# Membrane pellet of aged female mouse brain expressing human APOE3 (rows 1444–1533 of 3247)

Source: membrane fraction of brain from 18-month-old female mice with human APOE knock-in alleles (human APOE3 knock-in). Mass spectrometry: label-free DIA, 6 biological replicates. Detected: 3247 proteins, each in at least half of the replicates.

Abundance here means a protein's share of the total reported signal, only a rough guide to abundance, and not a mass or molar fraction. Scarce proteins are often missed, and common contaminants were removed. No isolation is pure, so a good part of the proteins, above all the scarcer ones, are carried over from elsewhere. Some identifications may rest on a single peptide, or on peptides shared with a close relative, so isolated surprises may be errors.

{"rank": 1444, "gene_name": "Psmb3", "accession": "Q9R1P1", "protein_name": "Proteasome subunit beta type-3", "amount (ppm)": 82, "seen_in": "6/6", "known_location": "cytoplasm and nucleus"}
{"rank": 1445, "gene_name": "Snrnp200", "accession": "Q6P4T2", "protein_name": "U5 small nuclear ribonucleoprotein 200 kDa helicase", "amount (ppm)": 82, "seen_in": "6/6", "known_location": "nucleus"}
{"rank": 1446, "gene_name": "Itpka", "accession": "Q8R071", "protein_name": "Inositol-trisphosphate 3-kinase A", "amount (ppm)": 82, "seen_in": "6/6", "known_location": "cytoplasm and cytoskeleton"}
{"rank": 1447, "gene_name": "Fbl", "accession": "P35550", "protein_name": "rRNA 2'-O-methyltransferase fibrillarin", "amount (ppm)": 81, "seen_in": "6/6", "known_location": "nucleus and nucleolus"}
{"rank": 1448, "gene_name": "Chp1", "accession": "P61022", "protein_name": "Calcineurin B homologous protein 1", "amount (ppm)": 81, "seen_in": "6/6", "known_location": "nucleus and cytoplasm"}
{"rank": 1449, "gene_name": "Glrx5", "accession": "Q80Y14", "protein_name": "Glutaredoxin-related protein 5, mitochondrial", "amount (ppm)": 81, "seen_in": "6/6", "known_location": "mitochondrion"}
{"rank": 1450, "gene_name": "Prkcsh", "accession": "O08795", "protein_name": "Glucosidase 2 subunit beta", "amount (ppm)": 81, "seen_in": "6/6", "known_location": "endoplasmic reticulum"}
{"rank": 1451, "gene_name": "Mrps27", "accession": "Q8BK72", "protein_name": "Small ribosomal subunit protein mS27", "amount (ppm)": 81, "seen_in": "6/6", "known_location": "cytoplasm and mitochondrion"}
{"rank": 1452, "gene_name": "Acadm", "accession": "P45952", "protein_name": "Medium-chain specific acyl-CoA dehydrogenase, mitochondrial", "amount (ppm)": 81, "seen_in": "6/6", "known_location": "mitochondrion"}
{"rank": 1453, "gene_name": "Tmem256", "accession": "Q5F285", "protein_name": "Transmembrane protein 256", "amount (ppm)": 81, "seen_in": "6/6", "known_location": "membrane"}
{"rank": 1454, "gene_name": "Cops2", "accession": "P61202", "protein_name": "COP9 signalosome complex subunit 2", "amount (ppm)": 81, "seen_in": "6/6", "known_location": "cytoplasm and nucleus"}
{"rank": 1455, "gene_name": "Hip1r", "accession": "Q9JKY5", "protein_name": "Huntingtin-interacting protein 1-related protein", "amount (ppm)": 81, "seen_in": "6/6", "known_location": "cytoplasm and perinuclear region"}
{"rank": 1456, "gene_name": "Htra1", "accession": "Q9R118", "protein_name": "Serine protease HTRA1", "amount (ppm)": 81, "seen_in": "6/6", "known_location": "cell membrane and secreted"}
{"rank": 1457, "gene_name": "Vti1b", "accession": "O88384", "protein_name": "Vesicle transport through interaction with t-SNAREs homolog 1B", "amount (ppm)": 81, "seen_in": "6/6", "known_location": "early endosome membrane and late endosome membrane"}
{"rank": 1458, "gene_name": "Hsd17b8", "accession": "P50171", "protein_name": "(3R)-3-hydroxyacyl-CoA dehydrogenase", "amount (ppm)": 81, "seen_in": "6/6", "known_location": "mitochondrion"}
{"rank": 1459, "gene_name": "C1qc", "accession": "Q02105", "protein_name": "Complement C1q subcomponent subunit C", "amount (ppm)": 81, "seen_in": "6/6", "known_location": "secreted and cell surface"}
{"rank": 1460, "gene_name": "Ryr2", "accession": "E9Q401", "protein_name": "Ryanodine receptor 2", "amount (ppm)": 81, "seen_in": "6/6", "known_location": "sarcoplasmic reticulum membrane"}
{"rank": 1461, "gene_name": "Cd82", "accession": "P40237", "protein_name": "CD82 antigen", "amount (ppm)": 81, "seen_in": "6/6", "known_location": "cell membrane and cytoplasmic vesicle"}
{"rank": 1462, "gene_name": "Grin2b", "accession": "Q01097", "protein_name": "Glutamate receptor ionotropic, NMDA 2B", "amount (ppm)": 80, "seen_in": "6/6", "known_location": "cell membrane and postsynaptic cell membrane"}
{"rank": 1463, "gene_name": "Ezr", "accession": "P26040", "protein_name": "Ezrin", "amount (ppm)": 80, "seen_in": "6/6", "known_location": "apical cell membrane and cell projection"}
{"rank": 1464, "gene_name": "Snd1", "accession": "Q78PY7", "protein_name": "Staphylococcal nuclease domain-containing protein 1", "amount (ppm)": 80, "seen_in": "6/6", "known_location": "cytoplasm and nucleus"}
{"rank": 1465, "gene_name": "Col1a1", "accession": "P11087", "protein_name": "Collagen alpha-1(I) chain", "amount (ppm)": 80, "seen_in": "6/6", "known_location": "secreted and extracellular space"}
{"rank": 1466, "gene_name": "Plxnb2", "accession": "B2RXS4", "protein_name": "Plexin-B2", "amount (ppm)": 80, "seen_in": "6/6", "known_location": "cell membrane"}
{"rank": 1467, "gene_name": "Rps4x", "accession": "P62702", "protein_name": "Small ribosomal subunit protein eS4", "amount (ppm)": 80, "seen_in": "6/6", "known_location": "cytoplasm and nucleus"}
{"rank": 1468, "gene_name": "Tns1", "accession": "E9Q0S6", "protein_name": "Tensin-1", "amount (ppm)": 80, "seen_in": "6/6", "known_location": "cell surface and cell junction"}
{"rank": 1469, "gene_name": "Mapre2", "accession": "Q8R001", "protein_name": "Microtubule-associated protein RP/EB family member 2", "amount (ppm)": 79, "seen_in": "6/6", "known_location": "cytoplasm and cytoskeleton"}
{"rank": 1470, "gene_name": "Tomm34", "accession": "Q9CYG7", "protein_name": "Mitochondrial import receptor subunit TOM34", "amount (ppm)": 79, "seen_in": "6/6", "known_location": "cytoplasm and mitochondrion"}
{"rank": 1471, "gene_name": "Scn2b", "accession": "Q56A07", "protein_name": "Sodium channel regulatory subunit beta-2", "amount (ppm)": 79, "seen_in": "6/6", "known_location": "cell membrane and cell projection"}
{"rank": 1472, "gene_name": "Adgrl3", "accession": "Q80TS3", "protein_name": "Adhesion G protein-coupled receptor L3", "amount (ppm)": 79, "seen_in": "6/6", "known_location": "cell membrane and postsynaptic cell membrane"}
{"rank": 1473, "gene_name": "Atat1", "accession": "Q8K341", "protein_name": "Alpha-tubulin N-acetyltransferase 1", "amount (ppm)": 79, "seen_in": "6/6", "known_location": "cytoplasm and membrane"}
{"rank": 1474, "gene_name": "Pdp1", "accession": "Q3UV70", "protein_name": "[Pyruvate dehydrogenase [acetyl-transferring]]-phosphatase 1, mitochondrial", "amount (ppm)": 79, "seen_in": "6/6", "known_location": "mitochondrion"}
{"rank": 1475, "gene_name": "Dync1i2", "accession": "O88487", "protein_name": "Cytoplasmic dynein 1 intermediate chain 2", "amount (ppm)": 79, "seen_in": "6/6", "known_location": "cytoplasm and cytoskeleton"}
{"rank": 1476, "gene_name": "Ap3d1", "accession": "O54774", "protein_name": "AP-3 complex subunit delta-1", "amount (ppm)": 79, "seen_in": "6/6", "known_location": "cytoplasm and Golgi"}
{"rank": 1477, "gene_name": "Safb", "accession": "D3YXK2", "protein_name": "Scaffold attachment factor B1", "amount (ppm)": 79, "seen_in": "6/6", "known_location": "nucleus"}
{"rank": 1478, "gene_name": "Atp1a4", "accession": "Q9WV27", "protein_name": "Sodium/potassium-transporting ATPase subunit alpha-4", "amount (ppm)": 79, "seen_in": "6/6", "known_location": "cell membrane"}
{"rank": 1479, "gene_name": "S100a1", "accession": "P56565", "protein_name": "Protein S100-A1", "amount (ppm)": 79, "seen_in": "6/6", "known_location": "cytoplasm and sarcoplasmic reticulum"}
{"rank": 1480, "gene_name": "Mboat7", "accession": "Q8CHK3", "protein_name": "Membrane-bound acylglycerophosphatidylinositol O-acyltransferase MBOAT7", "amount (ppm)": 79, "seen_in": "6/6", "known_location": "endoplasmic reticulum"}
{"rank": 1481, "gene_name": "Ngef", "accession": "Q8CHT1", "protein_name": "Ephexin-1", "amount (ppm)": 79, "seen_in": "6/6", "known_location": "cytoplasm and membrane"}
{"rank": 1482, "gene_name": "Arl3", "accession": "Q9WUL7", "protein_name": "ADP-ribosylation factor-like protein 3", "amount (ppm)": 79, "seen_in": "6/6", "known_location": "Golgi and cytoplasm"}
{"rank": 1483, "gene_name": "Hdhd3", "accession": "Q9CYW4", "protein_name": "Haloacid dehalogenase-like hydrolase domain-containing protein 3", "amount (ppm)": 79, "seen_in": "6/6", "known_location": ""}
{"rank": 1484, "gene_name": "Mical3", "accession": "Q8CJ19", "protein_name": "[F-actin]-monooxygenase MICAL3", "amount (ppm)": 79, "seen_in": "6/6", "known_location": "cytoplasm and cell cortex"}
{"rank": 1485, "gene_name": "Api5", "accession": "O35841", "protein_name": "Apoptosis inhibitor 5", "amount (ppm)": 79, "seen_in": "6/6", "known_location": "nucleus and cytoplasm"}
{"rank": 1486, "gene_name": "Dock9", "accession": "Q8BIK4", "protein_name": "Dedicator of cytokinesis protein 9", "amount (ppm)": 79, "seen_in": "6/6", "known_location": "endomembrane system"}
{"rank": 1487, "gene_name": "Ociad1", "accession": "Q9CRD0", "protein_name": "OCIA domain-containing protein 1", "amount (ppm)": 79, "seen_in": "6/6", "known_location": "endosome"}
{"rank": 1488, "gene_name": "Eif4g1", "accession": "Q6NZJ6", "protein_name": "Eukaryotic translation initiation factor 4 gamma 1", "amount (ppm)": 78, "seen_in": "6/6", "known_location": "cytoplasm and nucleus"}
{"rank": 1489, "gene_name": "Ccdc177", "accession": "Q3UHB8", "protein_name": "Coiled-coil domain-containing protein 177", "amount (ppm)": 78, "seen_in": "6/6", "known_location": ""}
{"rank": 1490, "gene_name": "Mlc1", "accession": "Q8VHK5", "protein_name": "Membrane protein MLC1", "amount (ppm)": 78, "seen_in": "6/6", "known_location": "membrane and cell membrane"}
{"rank": 1491, "gene_name": "Ptprn2", "accession": "P80560", "protein_name": "Receptor-type tyrosine-protein phosphatase N2", "amount (ppm)": 78, "seen_in": "6/6", "known_location": "cytoplasmic vesicle and secretory vesicle membrane"}
{"rank": 1492, "gene_name": "Copz1", "accession": "P61924", "protein_name": "Coatomer subunit zeta-1", "amount (ppm)": 78, "seen_in": "6/6", "known_location": "cytoplasm and Golgi"}
{"rank": 1493, "gene_name": "Ran", "accession": "P62827", "protein_name": "GTP-binding nuclear protein Ran", "amount (ppm)": 78, "seen_in": "6/6", "known_location": "nucleus and cytoplasm"}
{"rank": 1494, "gene_name": "Hagh", "accession": "Q99KB8", "protein_name": "Hydroxyacylglutathione hydrolase, mitochondrial", "amount (ppm)": 78, "seen_in": "6/6", "known_location": "mitochondrion and cytoplasm"}
{"rank": 1495, "gene_name": "Ptbp1", "accession": "P17225", "protein_name": "Polypyrimidine tract-binding protein 1", "amount (ppm)": 78, "seen_in": "6/6", "known_location": "nucleus"}
{"rank": 1496, "gene_name": "Srsf5", "accession": "O35326", "protein_name": "Serine/arginine-rich splicing factor 5", "amount (ppm)": 78, "seen_in": "6/6", "known_location": "nucleus"}
{"rank": 1497, "gene_name": "Eftud2", "accession": "O08810", "protein_name": "116 kDa U5 small nuclear ribonucleoprotein component", "amount (ppm)": 78, "seen_in": "6/6", "known_location": "nucleus"}
{"rank": 1498, "gene_name": "Idh1", "accession": "O88844", "protein_name": "Isocitrate dehydrogenase [NADP] cytoplasmic", "amount (ppm)": 78, "seen_in": "6/6", "known_location": "cytoplasm and cytosol"}
{"rank": 1499, "gene_name": "Nrxn2", "accession": "E9Q7X7", "protein_name": "Neurexin-2", "amount (ppm)": 78, "seen_in": "6/6", "known_location": "presynaptic cell membrane"}
{"rank": 1500, "gene_name": "Rab39b", "accession": "Q8BHC1", "protein_name": "Ras-related protein Rab-39B", "amount (ppm)": 78, "seen_in": "6/6", "known_location": "cell membrane and cytoplasmic vesicle membrane"}
{"rank": 1501, "gene_name": "Rpl38", "accession": "Q9JJI8", "protein_name": "Large ribosomal subunit protein eL38", "amount (ppm)": 78, "seen_in": "6/6", "known_location": "cytoplasm"}
{"rank": 1502, "gene_name": "Phyhipl", "accession": "Q8BGT8", "protein_name": "Phytanoyl-CoA hydroxylase-interacting protein-like", "amount (ppm)": 77, "seen_in": "3/6", "known_location": ""}
{"rank": 1503, "gene_name": "Ablim1", "accession": "Q8K4G5", "protein_name": "Actin-binding LIM protein 1", "amount (ppm)": 77, "seen_in": "6/6", "known_location": "cytoplasm and cytoskeleton"}
{"rank": 1504, "gene_name": "Syt3", "accession": "O35681", "protein_name": "Synaptotagmin-3", "amount (ppm)": 77, "seen_in": "6/6", "known_location": "cell membrane and cytoplasmic vesicle"}
{"rank": 1505, "gene_name": "Banf1", "accession": "O54962", "protein_name": "Barrier-to-autointegration factor", "amount (ppm)": 77, "seen_in": "6/6", "known_location": "nucleus and chromosome"}
{"rank": 1506, "gene_name": "Ptgds", "accession": "O09114", "protein_name": "Prostaglandin-H2 D-isomerase", "amount (ppm)": 77, "seen_in": "6/6", "known_location": "rough endoplasmic reticulum and nucleus"}
{"rank": 1507, "gene_name": "Tomm6", "accession": "Q9CQN3", "protein_name": "Mitochondrial import receptor subunit TOM6 homolog", "amount (ppm)": 77, "seen_in": "5/6", "known_location": "mitochondrion"}
{"rank": 1508, "gene_name": "Nsfl1c", "accession": "Q9CZ44", "protein_name": "NSFL1 cofactor p47", "amount (ppm)": 77, "seen_in": "6/6", "known_location": "nucleus and Golgi"}
{"rank": 1509, "gene_name": "Anln", "accession": "Q8K298", "protein_name": "Anillin", "amount (ppm)": 77, "seen_in": "6/6", "known_location": "nucleus and cytoplasm"}
{"rank": 1510, "gene_name": "Tsfm", "accession": "Q9CZR8", "protein_name": "Elongation factor Ts, mitochondrial", "amount (ppm)": 77, "seen_in": "6/6", "known_location": "mitochondrion"}
{"rank": 1511, "gene_name": "Arf5", "accession": "P84084", "protein_name": "ADP-ribosylation factor 5", "amount (ppm)": 77, "seen_in": "6/6", "known_location": "Golgi and cytoplasm"}
{"rank": 1512, "gene_name": "Them4", "accession": "Q3UUI3", "protein_name": "Acyl-coenzyme A thioesterase THEM4", "amount (ppm)": 77, "seen_in": "6/6", "known_location": "cell membrane and cell projection"}
{"rank": 1513, "gene_name": "Tpm4", "accession": "Q6IRU2", "protein_name": "Tropomyosin alpha-4 chain", "amount (ppm)": 77, "seen_in": "6/6", "known_location": "cytoplasm and cytoskeleton"}
{"rank": 1514, "gene_name": "Rcn2", "accession": "Q8BP92", "protein_name": "Reticulocalbin-2", "amount (ppm)": 77, "seen_in": "6/6", "known_location": "endoplasmic reticulum"}
{"rank": 1515, "gene_name": "Ppp2r5c", "accession": "Q60996", "protein_name": "Serine/threonine-protein phosphatase 2A 56 kDa regulatory subunit gamma isoform", "amount (ppm)": 77, "seen_in": "6/6", "known_location": "nucleus and chromosome"}
{"rank": 1516, "gene_name": "G6pdx", "accession": "Q00612", "protein_name": "Glucose-6-phosphate 1-dehydrogenase X", "amount (ppm)": 77, "seen_in": "6/6", "known_location": "cytoplasm and cytosol"}
{"rank": 1517, "gene_name": "Plekhb1", "accession": "Q9QYE9", "protein_name": "Pleckstrin homology domain-containing family B member 1", "amount (ppm)": 77, "seen_in": "6/6", "known_location": "membrane and cytoplasm"}
{"rank": 1518, "gene_name": "Gria4", "accession": "Q9Z2W8", "protein_name": "Glutamate receptor 4", "amount (ppm)": 77, "seen_in": "6/6", "known_location": "cell membrane and postsynaptic cell membrane"}
{"rank": 1519, "gene_name": "Cacna1e", "accession": "Q61290", "protein_name": "Voltage-dependent R-type calcium channel subunit alpha-1E", "amount (ppm)": 76, "seen_in": "6/6", "known_location": "membrane"}
{"rank": 1520, "gene_name": "Psma6", "accession": "Q9QUM9", "protein_name": "Proteasome subunit alpha type-6", "amount (ppm)": 76, "seen_in": "6/6", "known_location": "cytoplasm and nucleus"}
{"rank": 1521, "gene_name": "Gprc5b", "accession": "Q923Z0", "protein_name": "G-protein coupled receptor family C group 5 member B", "amount (ppm)": 76, "seen_in": "6/6", "known_location": "cell membrane and cytoplasmic vesicle membrane"}
{"rank": 1522, "gene_name": "Nucb1", "accession": "Q02819", "protein_name": "Nucleobindin-1", "amount (ppm)": 76, "seen_in": "6/6", "known_location": "Golgi and cytoplasm"}
{"rank": 1523, "gene_name": "Cyb5a", "accession": "P56395", "protein_name": "Cytochrome b5", "amount (ppm)": 76, "seen_in": "6/6", "known_location": "endoplasmic reticulum and microsome membrane"}
{"rank": 1524, "gene_name": "Psmc3", "accession": "O88685", "protein_name": "26S proteasome regulatory subunit 6A", "amount (ppm)": 76, "seen_in": "6/6", "known_location": "cytoplasm and nucleus"}
{"rank": 1525, "gene_name": "Eif3c", "accession": "Q8R1B4", "protein_name": "Eukaryotic translation initiation factor 3 subunit C", "amount (ppm)": 76, "seen_in": "6/6", "known_location": "cytoplasm"}
{"rank": 1526, "gene_name": "Psma1", "accession": "Q9R1P4", "protein_name": "Proteasome subunit alpha type-1", "amount (ppm)": 76, "seen_in": "6/6", "known_location": "cytoplasm and nucleus"}
{"rank": 1527, "gene_name": "Psmd1", "accession": "Q3TXS7", "protein_name": "26S proteasome non-ATPase regulatory subunit 1", "amount (ppm)": 76, "seen_in": "6/6", "known_location": ""}
{"rank": 1528, "gene_name": "Prps1", "accession": "Q9D7G0", "protein_name": "Ribose-phosphate pyrophosphokinase 1", "amount (ppm)": 76, "seen_in": "6/6", "known_location": ""}
{"rank": 1529, "gene_name": "Mthfd1", "accession": "Q922D8", "protein_name": "C-1-tetrahydrofolate synthase, cytoplasmic", "amount (ppm)": 76, "seen_in": "6/6", "known_location": "cytoplasm"}
{"rank": 1530, "gene_name": "Cdc42ep4", "accession": "Q9JM96", "protein_name": "Cdc42 effector protein 4", "amount (ppm)": 76, "seen_in": "6/6", "known_location": "endomembrane system and cytoplasm"}
{"rank": 1531, "gene_name": "Nudt21", "accession": "Q9CQF3", "protein_name": "Cleavage and polyadenylation specificity factor subunit 5", "amount (ppm)": 76, "seen_in": "6/6", "known_location": "nucleus and cytoplasm"}
{"rank": 1532, "gene_name": "Pip4k2a", "accession": "O70172", "protein_name": "Phosphatidylinositol 5-phosphate 4-kinase type-2 alpha", "amount (ppm)": 76, "seen_in": "6/6", "known_location": "cell membrane and nucleus"}
{"rank": 1533, "gene_name": "Mrpl10", "accession": "Q3TBW2", "protein_name": "Large ribosomal subunit protein uL10m", "amount (ppm)": 75, "seen_in": "6/6", "known_location": "mitochondrion"}